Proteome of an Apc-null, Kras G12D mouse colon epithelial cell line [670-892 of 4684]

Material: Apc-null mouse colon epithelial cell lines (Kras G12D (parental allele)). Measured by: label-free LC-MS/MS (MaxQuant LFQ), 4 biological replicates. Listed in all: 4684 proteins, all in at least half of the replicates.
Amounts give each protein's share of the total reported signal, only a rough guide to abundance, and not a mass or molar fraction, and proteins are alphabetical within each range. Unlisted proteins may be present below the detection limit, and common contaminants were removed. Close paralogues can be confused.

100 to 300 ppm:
Abcf1 – ATP-binding cassette sub-family F member 1
Acaca – Acetyl-CoA carboxylase 1
Actl6a – Actin-like protein 6A
Actr1a – Alpha-centractin
Ankrd17 – Ankyrin repeat domain-containing protein 17
Ap2a2 – AP-2 complex subunit alpha-2
Apex1 – DNA repair nuclease/redox regulator APEX1
Arcn1 – Coatomer subunit delta
Arhgap1 – Rho GTPase-activating protein 1
Arpc3 – Actin-related protein 2/3 complex subunit 3
Arpc5 – Actin-related protein 2/3 complex subunit 5
Asah1 – Acid ceramidase
Atp5f1c – ATP synthase F(1) complex subunit gamma, mitochondrial
Atp5pb – ATP synthase peripheral stalk subunit b, mitochondrial
Bag6 – Large proline-rich protein BAG6
Baiap2 – BAR/IMD domain-containing adapter protein 2
Baz1b – Tyrosine-protein kinase BAZ1B
Birc6 – Dual E2 ubiquitin-conjugating enzyme/E3 ubiquitin-protein ligase BIRC6
Bub3 – Mitotic checkpoint protein BUB3
Capns1 – Calpain small subunit 1
Cat – Catalase
Cd44 – CD44 antigen
Cda – Cytidine deaminase
Cdc37 – Hsp90 co-chaperone Cdc37
Cfdp1 – Craniofacial development protein 1
Cgn – Cingulin
Chchd2 – Coiled-coil-helix-coiled-coil-helix domain-containing protein 2
Chmp4b – Charged multivesicular body protein 4b
Chordc1 – Cysteine and histidine-rich domain-containing protein 1
Cnot1 – CCR4-NOT transcription complex subunit 1
Colgalt1 – Procollagen galactosyltransferase 1
Cops2 – COP9 signalosome complex subunit 2
Cops4 – COP9 signalosome complex subunit 4
Csnk2a1 – Casein kinase II subunit alpha
Csnk2a2 – Casein kinase II subunit alpha'
Ctsl – Procathepsin L
Cycs – Cytochrome c, somatic
Cyrib – CYFIP-related Rac1 interactor B
Dbnl – Drebrin-like protein
Dctn1 – Dynactin subunit 1
Ddx18 – ATP-dependent RNA helicase DDX18
Ddx42 – ATP-dependent RNA helicase DDX42
Dek – Protein DEK
Dhfr – Dihydrofolate reductase
Dlat – Dihydrolipoyllysine-residue acetyltransferase component of pyruvate dehydrogenase complex, mitochondrial
Dlst – Dihydrolipoyllysine-residue succinyltransferase component of 2-oxoglutarate dehydrogenase complex, mitochondrial
Dnajc7 – DnaJ homolog subfamily C member 7
Dnm1l – Dynamin-1-like protein
Dnm2 – Dynamin-2
Drg1 – Developmentally-regulated GTP-binding protein 1
Edc4 – Enhancer of mRNA-decapping protein 4
Edf1 – Endothelial differentiation-related factor 1
Ehd2 – EH domain-containing protein 2
Eif3h – Eukaryotic translation initiation factor 3 subunit H
Eif3k – Eukaryotic translation initiation factor 3 subunit K
Eif4a2 – Eukaryotic initiation factor 4A-II
Eif4e – Eukaryotic translation initiation factor 4E
Emd – Emerin
Esyt1 – Extended synaptotagmin-1
Etfb – Electron transfer flavoprotein subunit beta
Ewsr1 – RNA-binding protein EWS
Fabp5 – Fatty acid-binding protein 5
Farsa – Phenylalanine--tRNA ligase alpha subunit
Fau – Ubiquitin-like FUBI-ribosomal protein eS30 fusion protein
Fbl – rRNA 2'-O-methyltransferase fibrillarin
Fkbp1a – Peptidyl-prolyl cis-trans isomerase FKBP1A
Fkbp3 – Peptidyl-prolyl cis-trans isomerase FKBP3
Ftl1 – Ferritin light chain 1
Get3 – ATPase GET3
Gfm1 – Elongation factor G, mitochondrial
Glg1 – Golgi apparatus protein 1
Glrx3 – Glutaredoxin-3
Gls – Glutaminase kidney isoform, mitochondrial
Gnb1 – Guanine nucleotide-binding protein G(I)/G(S)/G(T) subunit beta-1
Grpel1 – GrpE protein homolog 1, mitochondrial
Gspt1 – Eukaryotic peptide chain release factor GTP-binding subunit ERF3A
Hadhb – Trifunctional enzyme subunit beta, mitochondrial
Hars1 – Histidine--tRNA ligase, cytoplasmic
Hk1 – Hexokinase-1
Hmga1 – High mobility group protein HMG-I/HMG-Y
Hnrnpdl – Heterogeneous nuclear ribonucleoprotein D-like
Hsd17b10 – 3-hydroxyacyl-CoA dehydrogenase type-2
Hsd17b12 – Very-long-chain 3-oxoacyl-CoA reductase
Hspa14 – Heat shock 70 kDa protein 14
Hspa1b/Hspa1a – Heat shock 70 kDa protein 1B
Hspa4l – Heat shock 70 kDa protein 4L
Idh2 – Isocitrate dehydrogenase [NADP], mitochondrial
Idi1 – Isopentenyl-diphosphate Delta-isomerase 1
Isyna1 – Inositol-3-phosphate synthase 1
Itga6 – Integrin alpha-6
Itpa – Inosine triphosphate pyrophosphatase
Itpr3 – Inositol 1,4,5-trisphosphate-gated calcium channel ITPR3
Kiaa1671 – Uncharacterized protein KIAA1671
Kpna3 – Importin subunit alpha-4
Ktn1 – Kinectin
Lonp1 – Lon protease homolog, mitochondrial
Lrrc47 – Leucine-rich repeat-containing protein 47
Lsm2 – U6 snRNA-associated Sm-like protein LSm2
Macf1 – Microtubule-actin cross-linking factor 1, isoforms 1/2/3/4
Macroh2a1 – Core histone macro-H2A.1
Mad2l1 – Mitotic spindle assembly checkpoint protein MAD2A
Magoh/Magohb – Protein mago nashi homolog
Maoa – Amine oxidase [flavin-containing] A
Mapk1 – Mitogen-activated protein kinase 1
Mat2a – S-adenosylmethionine synthase isoform type-2
Me1 – NADP-dependent malic enzyme
Mlkl – Mixed lineage kinase domain-like protein
Mrpl12 – Large ribosomal subunit protein bL12m
Msh6 – DNA mismatch repair protein Msh6
Mta2 – Metastasis-associated protein MTA2
Mtpn – Myotrophin
Mtrex – Exosome RNA helicase MTR4
Myef2 – Myelin expression factor 2
Naa25 – N-alpha-acetyltransferase 25, NatB auxiliary subunit
Naa50 – N-alpha-acetyltransferase 50
Nampt – Nicotinamide phosphoribosyltransferase
Nans – N-acetylneuraminate-9-phosphate synthase
Nap1l4 – Nucleosome assembly protein 1-like 4
Ncapd2 – Condensin complex subunit 1
Ncbp1 – Nuclear cap-binding protein subunit 1
Nckap1 – Nck-associated protein 1
Ndufa4 – Cytochrome c oxidase subunit NDUFA4
Nes – Nestin
Nip7 – 60S ribosome subunit biogenesis protein NIP7 homolog
Nmt1 – Glycylpeptide N-tetradecanoyltransferase 1
Nomo1 – BOS complex subunit NOMO1
Nt5c2 – Cytosolic purine 5'-nucleotidase
Nup133 – Nuclear pore complex protein Nup133
Nup155 – Nuclear pore complex protein Nup155
Nup98 – Nuclear pore complex protein Nup98-Nup96
Nutf2 – Nuclear transport factor 2
Ogdh – 2-oxoglutarate dehydrogenase complex component E1
Ostf1 – Osteoclast-stimulating factor 1
Otud4 – OTU domain-containing protein 4
Oxct1 – Succinyl-CoA:3-ketoacid coenzyme A transferase 1, mitochondrial
Pafah1b1 – Platelet-activating factor acetylhydrolase IB subunit beta
Pdcd5 – Programmed cell death protein 5
Pdcd6 – Programmed cell death protein 6
Pds5a – Sister chromatid cohesion protein PDS5 homolog A
Pdxdc1 – Pyridoxal-dependent decarboxylase domain-containing protein 1
Pfas – Phosphoribosylformylglycinamidine synthase
Pgm2 – Phosphopentomutase
Pgrmc1 – Membrane-associated progesterone receptor component 1
Picalm – Phosphatidylinositol-binding clathrin assembly protein
Pitpnb – Phosphatidylinositol transfer protein beta isoform
Pitrm1 – Presequence protease, mitochondrial
Pls1 – Plastin-1
Plxnb2 – Plexin-B2
Por – NADPH--cytochrome P450 reductase
Ppm1g – Protein phosphatase 1G
Ppp1r2 – Protein phosphatase inhibitor 2
Prdx3 – Thioredoxin-dependent peroxide reductase, mitochondrial
Prmt5 – Protein arginine N-methyltransferase 5
Prpsap1 – Phosphoribosyl pyrophosphate synthase-associated protein 1
Prrc2c – Protein PRRC2C
Psma3 – Proteasome subunit alpha type-3
Psmb3 – Proteasome subunit beta type-3
Psmb6 – Proteasome subunit beta type-6
Psmd14 – 26S proteasome non-ATPase regulatory subunit 14
Psmd6 – 26S proteasome non-ATPase regulatory subunit 6
Psmd7 – 26S proteasome non-ATPase regulatory subunit 7
Ptbp3 – Polypyrimidine tract-binding protein 3
Ptma – Prothymosin alpha
Pygb – Glycogen phosphorylase, brain form
Rab1a – Ras-related protein Rab-1A
Raver1 – Ribonucleoprotein PTB-binding 1
Rbbp7 – Histone-binding protein RBBP7
Rbm39 – RNA-binding protein 39
Rdx – Radixin
Rnpep – Aminopeptidase B
Rpl35 – Large ribosomal subunit protein uL29
Rpl37a – Large ribosomal subunit protein eL43
Rpl38 – Large ribosomal subunit protein eL38
Rps24 – Small ribosomal subunit protein eS24
Rrm1 – Ribonucleoside-diphosphate reductase large subunit
Rrm2 – Ribonucleoside-diphosphate reductase subunit M2
Rrp12 – RRP12-like protein
Rtn3 – Reticulon-3
Sae1 – SUMO-activating enzyme subunit 1
Samhd1 – Deoxynucleoside triphosphate triphosphohydrolase SAMHD1
Sarnp – SAP domain-containing ribonucleoprotein
Sdccag8 – Serologically defined colon cancer antigen 8 homolog
Sdha – Succinate dehydrogenase [ubiquinone] flavoprotein subunit, mitochondrial
Sec23b – Protein transport protein Sec23B
Sf1 – Splicing factor 1
Sf3a3 – Splicing factor 3A subunit 3
Skp1 – S-phase kinase-associated protein 1
Slc12a2 – Solute carrier family 12 member 2
Slc25a24 – Mitochondrial adenyl nucleotide antiporter SLC25A24
Snrnp70 – U1 small nuclear ribonucleoprotein 70 kDa
Snrpa1 – U2 small nuclear ribonucleoprotein A'
Snx2 – Sorting nexin-2
Srrm1 – Serine/arginine repetitive matrix protein 1
Srsf2 – Serine/arginine-rich splicing factor 2
Ssrp1 – FACT complex subunit SSRP1
Stoml2 – Stomatin-like protein 2, mitochondrial
Sugt1 – Protein SGT1 homolog
Supt16h – FACT complex subunit SPT16
Tbca – Tubulin-specific chaperone A
Tecr – Very-long-chain enoyl-CoA reductase
Thrap3 – Thyroid hormone receptor-associated protein 3
Timm13 – Mitochondrial import inner membrane translocase subunit Tim13
Tjp1 – Tight junction protein 1
Tmpo – Lamina-associated polypeptide 2, isoforms alpha/zeta
Tomm22 – Mitochondrial import receptor subunit TOM22 homolog
Top1 – DNA topoisomerase 1
Tpd52l2 – Tumor protein D54
Trmt112 – Multifunctional methyltransferase subunit TRM112-like protein
Twf1 – Twinfilin-1
Ubap2 – Ubiquitin-associated protein 2
Ube2c – Ubiquitin-conjugating enzyme E2 C
Ube2d3/Ube2d2 – Ubiquitin-conjugating enzyme E2 D3
Ube2m – NEDD8-conjugating enzyme Ubc12
Ubqln2 – Ubiquilin-2
Ubxn1 – UBX domain-containing protein 1
Uchl5 – Ubiquitin carboxyl-terminal hydrolase isozyme L5
Uggt1 – UDP-glucose:glycoprotein glucosyltransferase 1
Uqcrc1 – Cytochrome b-c1 complex subunit 1, mitochondrial
Usp10 – Ubiquitin carboxyl-terminal hydrolase 10
Usp9x – Ubiquitin carboxyl-terminal hydrolase 9X
Xpo5 – Exportin-5
Xrn2 – 5'-3' exoribonuclease 2
Zyx – Zyxin